# NRP2 Neuropilin in Equus caballus [F6RB67]

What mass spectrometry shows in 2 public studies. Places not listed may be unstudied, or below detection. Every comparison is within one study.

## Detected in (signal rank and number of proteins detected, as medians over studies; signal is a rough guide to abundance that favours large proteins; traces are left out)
- myofibroblasts	#1200 of 3200 (1 study)
- superficial digital flexor tendon	#2500 of 4600 (1 study)
- deep digital flexor tendon	#2600 of 3900 (1 study)

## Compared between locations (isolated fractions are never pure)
- Equus caballus | deep digital flexor tendon vs common digital extensor tendon | 1.9-fold higher (n=19)
- Equus caballus | superficial digital flexor tendon vs common digital extensor tendon | 1.7-fold higher (n=19)